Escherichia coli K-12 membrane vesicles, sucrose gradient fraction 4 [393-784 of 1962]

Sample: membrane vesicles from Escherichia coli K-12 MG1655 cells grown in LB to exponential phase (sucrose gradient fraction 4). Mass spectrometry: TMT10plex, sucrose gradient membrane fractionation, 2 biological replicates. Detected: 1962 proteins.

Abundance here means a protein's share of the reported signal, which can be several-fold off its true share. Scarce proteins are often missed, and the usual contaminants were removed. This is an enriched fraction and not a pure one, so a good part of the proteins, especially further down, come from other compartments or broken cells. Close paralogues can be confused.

gene	accession	protein	share (%)
tsf	P0A6P1	Elongation factor Ts	0.067
eno	P0A6P9	Enolase	0.066
ubiE	P0A887	Ubiquinone/menaquinone biosynthesis C-methyltransferase UbiE	0.066
mrdB	P0ABG7	Peptidoglycan glycosyltransferase MrdB	0.066
rpsQ	P0AG63	Small ribosomal subunit protein uS17	0.066
nuoH	P0AFD4	NADH-quinone oxidoreductase subunit H	0.066
lptE	P0ADC1	LPS-assembly lipoprotein LptE	0.066
ybhC	P46130	Putative acyl-CoA thioester hydrolase YbhC	0.066
pspA	P0AFM6	Phage shock protein A	0.065
opgE	P75785	Phosphoethanolamine transferase OpgE	0.065
potB	P0AFK4	Spermidine/putrescine transport system permease protein PotB	0.065
mdtA	P76397	Multidrug resistance protein MdtA	0.065
mdoG	P33136	Glucans biosynthesis protein G	0.065
dcuA	P0ABN5	C4-dicarboxylate transporter DcuA	0.065
polA	P00582	DNA polymerase I	0.065
thrA	P00561	Bifunctional aspartokinase/homoserine dehydrogenase 1	0.065
ftsQ	P06136	Cell division protein FtsQ	0.064
rcsB	P0DMC7	Transcriptional regulatory protein RcsB	0.064
yhgF	P46837	Protein YhgF	0.064
thrP	P27837	Threonine/serine transporter ThrP	0.064
crp	P0ACJ8	DNA-binding transcriptional dual regulator CRP	0.063
rpsO	P0ADZ4	Small ribosomal subunit protein uS15	0.063
gapA	P0A9B2	Glyceraldehyde-3-phosphate dehydrogenase A	0.063
mdtK	P37340	Multidrug resistance protein MdtK	0.063
yfcH	P77775	Epimerase family protein YfcH	0.062
tcyN	P37774	L-cystine transport system ATP-binding protein TcyN	0.062
acrD	P24177	Probable aminoglycoside efflux pump	0.062
frdC	P0A8Q0	Fumarate reductase subunit C	0.062
lapB	P0AB58	Lipopolysaccharide assembly protein B	0.062
fdnH	P0AAJ3	Formate dehydrogenase, nitrate-inducible, iron-sulfur subunit	0.062
yccS	P75870	Inner membrane protein YccS	0.061
exbB	P0ABU7	Biopolymer transport protein ExbB	0.061
malT	P06993	HTH-type transcriptional regulator MalT	0.061
dgcQ	P76330	Probable diguanylate cyclase DgcQ	0.06
fabG	P0AEK2	3-oxoacyl-[acyl-carrier-protein] reductase FabG	0.06
putA	P09546	Bifunctional protein PutA	0.06
dsbB	P0A6M2	Disulfide bond formation protein B	0.06
bamD	P0AC02	Outer membrane protein assembly factor BamD	0.06
pqqU	P76115	Pyrroloquinoline quinone transporter	0.06
hslU	P0A6H5	ATP-dependent protease ATPase subunit HslU	0.059
tcyP	P77529	L-cystine transporter TcyP	0.059
ybiT	P0A9U3	Probable ATP-binding protein YbiT	0.059
asnS	P0A8M0	Asparagine--tRNA ligase	0.058
putP	P07117	Sodium/proline symporter	0.058
apbE	P0AB85	FAD:protein FMN transferase	0.058
osmE	P0ADB1	Osmotically-inducible putative lipoprotein OsmE	0.058
nuoL	P33607	NADH-quinone oxidoreductase subunit L	0.057
ygaM	P0ADQ7	Uncharacterized protein YgaM	0.057
rpoE	P0AGB6	ECF RNA polymerase sigma-E factor	0.057
thrS	P0A8M3	Threonine--tRNA ligase	0.057
metK	P0A817	S-adenosylmethionine synthase	0.057
dedD	P09549	Cell division protein DedD	0.057
hprS	P76339	Sensor histidine kinase HprS	0.057
yajG	P0ADA5	Uncharacterized lipoprotein YajG	0.057
proY	P0AAE2	Proline-specific permease ProY	0.056
narZ	P19319	Respiratory nitrate reductase 2 alpha chain	0.056
glmM	P31120	Phosphoglucosamine mutase	0.056
tatA	P69428	Sec-independent protein translocase protein TatA	0.056
parE	P20083	DNA topoisomerase 4 subunit B	0.056
yiaF	P0ADK0	Uncharacterized protein YiaF	0.056
rlmN	P36979	Dual-specificity RNA methyltransferase RlmN	0.056
brnQ	P0AD99	Branched-chain amino acid permease BrnQ	0.055
atpE	P68699	ATP synthase subunit c	0.055
mqo	P33940	Malate:quinone oxidoreductase	0.055
skp	P0AEU7	Chaperone protein Skp	0.055
dauA	P0AFR2	C4-dicarboxylic acid transporter DauA	0.055
dcuC	P0ABP3	Anaerobic C4-dicarboxylate transporter DcuC	0.054
lpxK	P27300	Tetraacyldisaccharide 4'-kinase	0.054
zntB	P64423	Zinc transport protein ZntB	0.054
dedA	P0ABP6	Protein DedA	0.054
guaA	P04079	GMP synthase [glutamine-hydrolyzing]	0.053
hrpA	P43329	ATP-dependent RNA helicase HrpA	0.053
nhaB	P0AFA7	Na(+)/H(+) antiporter NhaB	0.053
degS	P0AEE3	Serine endoprotease DegS	0.053
tolR	P0ABV6	Tol-Pal system protein TolR	0.053
kgtP	P0AEX3	Alpha-ketoglutarate permease	0.053
btsS	P0AD14	Sensor histidine kinase BtsS	0.052
srlA	P56579	PTS system glucitol/sorbitol-specific EIIC component	0.052
ccmH	P0ABM9	Cytochrome c-type biogenesis protein CcmH	0.052
ypdA	P0AA93	Sensor histidine kinase YpdA	0.052
nlpA	P04846	Lipoprotein 28	0.052
rplP	P0ADY7	Large ribosomal subunit protein uL16	0.052
fliL	P0ABX8	Flagellar protein FliL	0.052
suhB	P0ADG4	Nus factor SuhB	0.052
rplR	P0C018	Large ribosomal subunit protein uL18	0.052
waaG	P25740	Lipopolysaccharide glucosyltransferase WaaG	0.052
hybA	P0AAJ8	Hydrogenase-2 operon protein HybA	0.052
mdlB	P0AAG5	Multidrug resistance-like ATP-binding protein MdlB	0.051
ydhJ	P76185	Uncharacterized protein YdhJ	0.051
yajR	P77726	Inner membrane transport protein YajR	0.051
tamA	P0ADE4	Translocation and assembly module subunit TamA	0.051
yhfK	P45537	Uncharacterized protein YhfK	0.051
baeS	P30847	Signal transduction histidine-protein kinase BaeS	0.051
yedI	P46125	Inner membrane protein YedI	0.05
evgS	P30855	Sensor protein EvgS	0.05
galP	P0AEP1	Galactose-proton symporter	0.05
rseB	P0AFX9	Sigma-E factor regulatory protein RseB	0.05
lpxH	P43341	UDP-2,3-diacylglucosamine hydrolase	0.05
ccp	P37197	Cytochrome c peroxidase Ccp	0.05
rplW	P0ADZ0	Large ribosomal subunit protein uL23	0.05
gsiA	P75796	Glutathione import ATP-binding protein GsiA	0.05
dgcI	P75801	Probable diguanylate cyclase DgcI	0.05
ypfJ	P64429	Uncharacterized protein YpfJ	0.05
artP	P0AAF6	Arginine transport ATP-binding protein ArtP	0.05
perM	P0AFI9	Putative permease PerM	0.05
yeaG	P0ACY3	Serine/threonine kinase YeaG	0.05
ftsA	P0ABH0	Cell division protein FtsA	0.049
rstB	P18392	Sensor protein RstB	0.049
glyQ	P00960	Glycine--tRNA ligase alpha subunit	0.049
qseC	P40719	Sensor protein QseC	0.049
pheT	P07395	Phenylalanine--tRNA ligase beta subunit	0.049
rbfA	P0A7G2	30S ribosome-binding factor	0.049
flhA	P76298	Flagellar biosynthesis protein FlhA	0.049
rplU	P0AG48	Large ribosomal subunit protein bL21	0.048
yccA	P0AAC6	Modulator of FtsH protease YccA	0.048
bcsG	P37659	Cellulose biosynthesis protein BcsG	0.048
glnP	P0AEQ6	Glutamine transport system permease protein GlnP	0.048
sapF	P0AAH8	Putrescine export system ATP-binding protein SapF	0.048
ydgH	P76177	Protein YdgH	0.048
cusS	P77485	Sensor histidine kinase CusS	0.048
ptsP	P37177	Phosphoenolpyruvate-dependent phosphotransferase system	0.047
proS	P16659	Proline--tRNA ligase	0.047
tolB	P0A855	Tol-Pal system protein TolB	0.047
yqhA	P67244	UPF0114 protein YqhA	0.047
fdoI	P0AEL0	Formate dehydrogenase, cytochrome b556(fdo) subunit	0.047
yjiN	P39385	Uncharacterized protein YjiN	0.047
eptB	P37661	Kdo(2)-lipid A phosphoethanolamine 7''-transferase	0.047
ispG	P62620	4-hydroxy-3-methylbut-2-en-1-yl diphosphate synthase (flavodoxin)	0.046
glpF	P0AER0	Glycerol uptake facilitator protein	0.046
galU	P0AEP3	UTP--glucose-1-phosphate uridylyltransferase	0.046
iscS	P0A6B7	Cysteine desulfurase IscS	0.046
parC	P0AFI2	DNA topoisomerase 4 subunit A	0.046
ghxP	P0AF52	Guanine/hypoxanthine permease GhxP	0.046
alaA	P0A959	Glutamate-pyruvate aminotransferase AlaA	0.046
glnD	P27249	Bifunctional uridylyltransferase/uridylyl-removing enzyme	0.046
metG	P00959	Methionine--tRNA ligase	0.046
ampE	P0AE14	Protein AmpE	0.046
ttcA	P76055	tRNA-cytidine(32) 2-sulfurtransferase	0.046
gpmI	P37689	2,3-bisphosphoglycerate-independent phosphoglycerate mutase	0.046
ileS	P00956	Isoleucine--tRNA ligase	0.046
hisS	P60906	Histidine--tRNA ligase	0.046
secE	P0AG96	Protein translocase subunit SecE	0.046
mutS	P23909	DNA mismatch repair protein MutS	0.045
zwf	P0AC53	Glucose-6-phosphate 1-dehydrogenase	0.045
rpsK	P0A7R9	Small ribosomal subunit protein uS11	0.045
asnA	P00963	Aspartate--ammonia ligase	0.045
oppA	P23843	Periplasmic oligopeptide-binding protein OppA	0.045
icd	P08200	Isocitrate dehydrogenase [NADP]	0.044
ccmE	P69490	Cytochrome c-type biogenesis protein CcmE	0.044
fiu	P75780	Catecholate siderophore receptor Fiu	0.044
sthA	P27306	Soluble pyridine nucleotide transhydrogenase	0.044
lpxT	P76445	Lipid A 1-diphosphate synthase	0.044
phoR	P08400	Phosphate regulon sensor protein PhoR	0.044
dsdA	P00926	D-serine dehydratase	0.044
ybhF	P0A9U1	Probable multidrug ABC transporter ATP-binding protein YbhF	0.044
yniB	P76208	Uncharacterized protein YniB	0.044
yrbL	P64610	Uncharacterized protein YrbL	0.044
rpsL	P0A7S3	Small ribosomal subunit protein uS12	0.044
sapB	P0AGH3	Putrescine export system permease protein SapB	0.044
lysS	P0A8N3	Lysine--tRNA ligase	0.043
ycjF	P0A8R7	UPF0283 membrane protein YcjF	0.043
yejF	P33916	Uncharacterized ABC transporter ATP-binding protein YejF	0.043
pldB	P07000	Lysophospholipase L2	0.043
yidE	P60872	Putative transport protein YidE	0.043
mlaE	P64606	Intermembrane phospholipid transport system permease protein MlaE	0.043
hisP	P07109	Histidine/lysine/arginine/ornithine transport ATP-binding protein HisP	0.043
potC	P0AFK6	Spermidine/putrescine transport system permease protein PotC	0.043
nhaA	P13738	Na(+)/H(+) antiporter NhaA	0.043
dnaB	P0ACB0	Replicative DNA helicase DnaB	0.043
uspE	P0AAC0	Universal stress protein E	0.043
tsaD	P05852	tRNA N6-adenosine threonylcarbamoyltransferase	0.042
borD	P77330	Prophage lipoprotein Bor homolog	0.042
rsxE	P77179	Ion-translocating oxidoreductase complex subunit E	0.042
yheS	P63389	Probable ATP-binding protein YheS	0.042
hemA	P0A6X1	Glutamyl-tRNA reductase	0.042
metL	P00562	Bifunctional aspartokinase/homoserine dehydrogenase 2	0.042
tonB	P02929	Protein TonB	0.042
ytfB	P39310	Cell division protein YtfB	0.042
nirC	P0AC26	Nitrite transporter NirC	0.042
ftsW	P0ABG4	Probable peptidoglycan glycosyltransferase FtsW	0.041
gatD	P0A9S3	Galactitol 1-phosphate 5-dehydrogenase	0.041
hscA	P0A6Z1	Chaperone protein HscA	0.041
pcnB	P0ABF1	Poly(A) polymerase I	0.041
nrdB	P69924	Ribonucleoside-diphosphate reductase 1 subunit beta	0.041
ppc	P00864	Phosphoenolpyruvate carboxylase	0.04
nusB	P0A780	Transcription antitermination protein NusB	0.04
katG	P13029	Catalase-peroxidase	0.04
modC	P09833	Molybdenum import ATP-binding protein ModC	0.04
ycjN	P76042	Putative ABC transporter periplasmic-binding protein YcjN	0.04
ydbH	P52645	Probable phospholipid transport protein YdbH	0.04
tyrR	P07604	HTH-type transcriptional regulatory protein TyrR	0.04
mepM	P0AFS9	Murein DD-endopeptidase MepM	0.04
nuoJ	P0AFE0	NADH-quinone oxidoreductase subunit J	0.04
srmB	P21507	ATP-dependent RNA helicase SrmB	0.04
waaL	P27243	O-antigen ligase	0.039
ompR	P0AA16	DNA-binding dual transcriptional regulator OmpR	0.039
lptC	P0ADV9	Lipopolysaccharide export system protein LptC	0.039
fdnI	P0AEK7	Formate dehydrogenase, nitrate-inducible, cytochrome b556(Fdn) subunit	0.039
mltA	P0A935	Membrane-bound lytic murein transglycosylase A	0.039
rbsC	P0AGI1	Ribose import permease protein RbsC	0.039
dnaE	P10443	DNA polymerase III subunit alpha	0.039
ybjT	P75822	Putative NAD(P)-binding protein YbjT	0.039
dxs	P77488	1-deoxy-D-xylulose-5-phosphate synthase	0.039
yeeA	P33011	Inner membrane protein YeeA	0.039
rplQ	P0AG44	Large ribosomal subunit protein bL17	0.039
fabI	P0AEK4	Enoyl-[acyl-carrier-protein] reductase [NADH] FabI	0.038
crr	P69783	PTS system glucose-specific EIIA component	0.038
ampG	P0AE16	Anhydromuropeptide permease	0.038
yibQ	P37691	Uncharacterized protein YibQ	0.038
aroP	P15993	Aromatic amino acid transport protein AroP	0.038
gltB	P09831	Glutamate synthase [NADPH] large chain	0.038
uraA	P0AGM7	Uracil permease	0.038
mnmG	P0A6U3	tRNA uridine 5-carboxymethylaminomethyl modification enzyme MnmG	0.038
ydbK	P52647	Probable pyruvate-flavodoxin oxidoreductase	0.038
malX	P19642	PTS system maltose-specific EIICB component	0.038
era	P06616	GTPase Era	0.038
ravA	P31473	Regulatory ATPase RavA	0.038
pstA	P07654	Phosphate transport system permease protein PstA	0.038
rplX	P60624	Large ribosomal subunit protein uL24	0.037
obgE	P42641	GTPase ObgE/CgtA	0.037
cadB	P0AAE8	Cadaverine/lysine antiporter	0.037
nuoM	P0AFE8	NADH-quinone oxidoreductase subunit M	0.037
murJ	P0AF16	Lipid II flippase MurJ	0.037
sanA	P0AFY2	Protein SanA	0.037
fetB	P77307	Probable iron export permease protein FetB	0.037
ligA	P15042	DNA ligase	0.037
rpmA	P0A7L8	Large ribosomal subunit protein bL27	0.037
mipA	P0A908	MltA-interacting protein	0.036
menA	P32166	1,4-dihydroxy-2-naphthoate octaprenyltransferase	0.036
sdaA	P16095	L-serine dehydratase 1	0.036
yedD	P31063	Uncharacterized lipoprotein YedD	0.036
inaA	P27294	Protein InaA	0.036
tsr	P02942	Methyl-accepting chemotaxis protein I	0.036
mdtB	P76398	Multidrug resistance protein MdtB	0.036
hemH	P23871	Ferrochelatase	0.036
rnr	P21499	Ribonuclease R	0.036
tdcE	P42632	PFL-like enzyme TdcE	0.036
mdh	P61889	Malate dehydrogenase	0.036
creA	P0AE91	Protein CreA	0.035
cobS	P36561	Adenosylcobinamide-GDP ribazoletransferase	0.035
rpoA	P0A7Z4	DNA-directed RNA polymerase subunit alpha	0.035
ytjB	P0AGC7	Probable inner membrane protein Smp	0.035
ppnN	P0ADR8	Pyrimidine/purine nucleotide 5'-monophosphate nucleosidase	0.035
valS	P07118	Valine--tRNA ligase	0.035
mlaA	P76506	Intermembrane phospholipid transport system lipoprotein MlaA	0.035
fadD	P69451	Long-chain-fatty-acid--CoA ligase	0.035
ahpC	P0AE08	Alkyl hydroperoxide reductase C	0.035
ppsA	P23538	Phosphoenolpyruvate synthase	0.035
nanC	P69856	N-acetylneuraminic acid outer membrane channel protein NanC	0.035
mrp	P0AF08	Iron-sulfur cluster carrier protein	0.035
rcsF	P69411	Outer membrane lipoprotein RcsF	0.035
nagC	P0AF20	DNA-binding transcriptional dual regulator NagC	0.034
rplY	P68919	Large ribosomal subunit protein bL25	0.034
creC	P08401	Sensor protein CreC	0.034
pdeB	P77473	Probable cyclic di-GMP phosphodiesterase PdeB	0.034
rsxG	P77285	Ion-translocating oxidoreductase complex subunit G	0.034
dgkA	P0ABN1	Diacylglycerol kinase	0.034
carB	P00968	Carbamoyl phosphate synthase large chain	0.033
uspA	P0AED0	Universal stress protein A	0.033
relA	P0AG20	GTP pyrophosphokinase	0.033
yfjW	P52138	Uncharacterized protein YfjW	0.033
fhuC	P07821	Iron(3+)-hydroxamate import ATP-binding protein FhuC	0.033
loiP	P25894	Metalloprotease LoiP	0.033
hemL	P23893	Glutamate-1-semialdehyde 2,1-aminomutase	0.033
argG	P0A6E4	Argininosuccinate synthase	0.033
ynaI	P0AEB5	Low conductance mechanosensitive channel YnaI	0.033
lysP	P25737	Lysine-specific permease LysP	0.033
thiQ	P31548	Thiamine import ATP-binding protein ThiQ	0.032
glpX	P0A9C9	Fructose-1,6-bisphosphatase 1 class 2	0.032
prfC	P0A7I4	Peptide chain release factor RF3	0.032
gnd	P00350	6-phosphogluconate dehydrogenase, decarboxylating	0.032
sdhD	P0AC44	Succinate dehydrogenase hydrophobic membrane anchor subunit	0.032
yaiW	P77562	Uncharacterized protein YaiW	0.032
ftsL	P0AEN4	Cell division protein FtsL	0.032
ucpA	P37440	Oxidoreductase UcpA	0.032
yaeH	P62768	UPF0325 protein YaeH	0.032
hflD	P25746	High frequency lysogenization protein HflD	0.032
leuS	P07813	Leucine--tRNA ligase	0.032
ybjS	P75821	Uncharacterized protein YbjS	0.032
uppP	P60932	Undecaprenyl-diphosphatase	0.032
topA	P06612	DNA topoisomerase 1	0.032
yiiQ	P32160	Uncharacterized protein YiiQ	0.032
hybO	P69741	Hydrogenase-2 small chain	0.032
hsdM	P08957	Type I restriction enzyme EcoKI methylase subunit	0.032
galF	P0AAB6	UTP--glucose-1-phosphate uridylyltransferase	0.031
purL	P15254	Phosphoribosylformylglycinamidine synthase	0.031
fxsA	P37147	UPF0716 protein FxsA	0.031
nfrA	P31600	Bacteriophage adsorption protein A	0.031
rpsR	P0A7T7	Small ribosomal subunit protein bS18	0.031
basS	P30844	Sensor protein BasS	0.031
tatB	P69425	Sec-independent protein translocase protein TatB	0.031
napA	P33937	Periplasmic nitrate reductase	0.031
ybbP	P77504	Uncharacterized ABC transporter permease YbbP	0.031
lysU	P0A8N5	Lysine--tRNA ligase, heat inducible	0.031
narK	P10903	Nitrate/nitrite antiporter NarK	0.031
nmpC	P21420	Putative outer membrane porin protein NmpC	0.031
hsdR	P08956	Type I restriction enzyme EcoKI endonuclease subunit	0.031
yhgE	P45804	Uncharacterized protein YhgE	0.031
ynfC	P67553	UPF0257 lipoprotein YnfC	0.03
uvrB	P0A8F8	UvrABC system protein B	0.03
ackA	P0A6A3	Acetate kinase	0.03
nuoA	P0AFC3	NADH-quinone oxidoreductase subunit A	0.03
ylaC	P0AAS0	Inner membrane protein YlaC	0.03
secG	P0AG99	Protein-export membrane protein SecG	0.03
rlpA	P10100	Endolytic peptidoglycan transglycosylase RlpA	0.03
dmsB	P18776	Anaerobic dimethyl sulfoxide reductase chain B	0.03
murC	P17952	UDP-N-acetylmuramate--L-alanine ligase	0.03
cirA	P17315	Colicin I receptor	0.03
rlmL	P75864	Ribosomal RNA large subunit methyltransferase K/L	0.03
infC	P0A707	Translation initiation factor IF-3	0.03
panF	P16256	Sodium/pantothenate symporter	0.03
rpmJ	P0A7Q6	Large ribosomal subunit protein bL36A	0.03
ygiQ	Q46861	UPF0313 protein YgiQ	0.03
ygiC	P0ADT5	Putative acid--amine ligase YgiC	0.03
cadA	P0A9H3	Inducible lysine decarboxylase	0.03
glmS	P17169	Glutamine--fructose-6-phosphate aminotransferase [isomerizing]	0.03
tnaB	P23173	Low affinity tryptophan permease	0.03
ugpC	P10907	sn-glycerol-3-phosphate import ATP-binding protein UgpC	0.03
trhP	P76403	tRNA hydroxylation protein P	0.03
plsX	P27247	Phosphate acyltransferase	0.029
lpoB	P0AB38	Penicillin-binding protein activator LpoB	0.029
ycaM	P75835	Inner membrane transporter YcaM	0.029
aroH	P00887	Phospho-2-dehydro-3-deoxyheptonate aldolase, Trp-sensitive	0.029
miaB	P0AEI1	tRNA-2-methylthio-N(6)-dimethylallyladenosine synthase	0.029
nlpE	P40710	Lipoprotein NlpE	0.029
waaF	P37692	Lipopolysaccharide heptosyltransferase 2	0.029
fbp	P0A993	Fructose-1,6-bisphosphatase class 1	0.029
nlpD	P0ADA3	Murein hydrolase activator NlpD	0.029
ydjY	P76220	Uncharacterized protein YdjY	0.029
ygeR	Q46798	Uncharacterized lipoprotein YgeR	0.028
yjgR	P39342	Uncharacterized protein YjgR	0.028
fieF	P69380	Cation-efflux pump FieF	0.028
murP	P77272	PTS system N-acetylmuramic acid-specific EIIBC component	0.028
fnr	P0A9E5	Fumarate and nitrate reduction regulatory protein	0.028
rimO	P0AEI4	Ribosomal protein uS12 methylthiotransferase RimO	0.028
frdD	P0A8Q3	Fumarate reductase subunit D	0.028
rpsN	P0AG59	Small ribosomal subunit protein uS14	0.028
cyaA	P00936	Adenylate cyclase	0.028
helD	P15038	DNA helicase IV	0.027
rpsF	P02358	Small ribosomal subunit protein bS6	0.027
fepA	P05825	Ferrienterobactin receptor	0.027
nuoN	P0AFF0	NADH-quinone oxidoreductase subunit N	0.027
yhaM	P42626	UPF0597 protein YhaM	0.027
aaeA	P46482	p-hydroxybenzoic acid efflux pump subunit AaeA	0.027
pgpC	P0AD42	Phosphatidylglycerophosphatase C	0.027
malE	P0AEX9	Maltose/maltodextrin-binding periplasmic protein	0.027
dnaX	P06710	DNA polymerase III subunit tau	0.027
deoA	P07650	Thymidine phosphorylase	0.027
arcA	P0A9Q1	Aerobic respiration control protein ArcA	0.027
chaA	P31801	Sodium-potassium/proton antiporter ChaA	0.027
yciC	P21365	UPF0259 membrane protein YciC	0.027
dgcN	P46139	Diguanylate cyclase DgcN	0.027
phoU	P0A9K7	Phosphate-specific transport system accessory protein PhoU	0.027
yfiF	P0AGJ5	Uncharacterized tRNA/rRNA methyltransferase YfiF	0.027
fabZ	P0A6Q6	3-hydroxyacyl-[acyl-carrier-protein] dehydratase FabZ	0.027
rfbA	P37744	Glucose-1-phosphate thymidylyltransferase 1	0.026
dppC	P0AEG1	Dipeptide transport system permease protein DppC	0.026
ybiO	P75783	Moderate conductance mechanosensitive channel YbiO	0.026
rpsU	P68679	Small ribosomal subunit protein bS21	0.026
hflX	P25519	GTPase HflX	0.026
dppB	P0AEF8	Dipeptide transport system permease protein DppB	0.026
fecE	P15031	Fe(3+) dicitrate transport ATP-binding protein FecE	0.026
ygaP	P55734	Thiosulfate sulfurtransferase YgaP	0.026
thiI	P77718	tRNA sulfurtransferase	0.026
yobH	Q2MB16	Uncharacterized protein YobH	0.026
degQ	P39099	Periplasmic pH-dependent serine endoprotease DegQ	0.026
rhlE	P25888	ATP-dependent RNA helicase RhlE	0.026
asnB	P22106	Asparagine synthetase B [glutamine-hydrolyzing]	0.026
ppx	P0AFL6	Exopolyphosphatase	0.026
aspS	P21889	Aspartate--tRNA ligase	0.026
pstS	P0AG82	Phosphate-binding protein PstS	0.026
aspA	P0AC38	Aspartate ammonia-lyase	0.025
sbmA	P0AFY6	Peptide antibiotic transporter SbmA	0.025
yejB	P0AFU0	Inner membrane ABC transporter permease protein YejB	0.025
trmJ	P0AE01	tRNA (cytidine/uridine-2'-O-)-methyltransferase TrmJ	0.025
upp	P0A8F0	Uracil phosphoribosyltransferase	0.025
pdeC	P32701	Probable cyclic di-GMP phosphodiesterase PdeC	0.025
ccmF	P33927	Cytochrome c-type biogenesis protein CcmF	0.025
dsbE	P0AA86	Thiol:disulfide interchange protein DsbE	0.025
hybB	P37180	Probable Ni/Fe-hydrogenase 2 b-type cytochrome subunit	0.025
ansP	P77610	L-asparagine permease	0.025
mukF	P60293	Chromosome partition protein MukF	0.025
pmbA	P0AFK0	Metalloprotease PmbA	0.025
lysO	P75826	Lysine exporter LysO	0.025
gntP	P0AC94	High-affinity gluconate transporter	0.025
uacR	Q46802	Putative uric acid sigma-54-dependent transcriptional regulator UacR	0.025
kefB	P45522	Glutathione-regulated potassium-efflux system protein KefB	0.025
rph	P0CG19	Truncated inactive ribonuclease PH	0.025
ribF	P0AG40	Bifunctional riboflavin kinase/FMN adenylyltransferase	0.025
mltC	P0C066	Membrane-bound lytic murein transglycosylase C	0.025
bcsE	P37657	Cyclic di-GMP binding protein BcsE	0.025
nanA	P0A6L4	N-acetylneuraminate lyase	0.025